== RND membrane fusion protein (PP_1516) in Pseudomonas putida ==

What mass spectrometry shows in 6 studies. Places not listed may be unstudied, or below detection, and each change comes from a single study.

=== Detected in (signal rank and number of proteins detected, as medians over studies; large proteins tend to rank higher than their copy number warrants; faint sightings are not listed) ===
* cultured cells: rank 1400 of 2300 (4 studies, 1200 to 1800)

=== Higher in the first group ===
* Pseudomonas putida KT2440 strain HGL0640 cultured in M9 glucose medium; isoprenol vs no isoprenol: quantified only in 0640 isoprenol (n=3)

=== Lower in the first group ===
* Pseudomonas putida KT2440 engineered strain 2595; 48 h vs 8 h in tubes: quantified only in tube 8 h (n=3)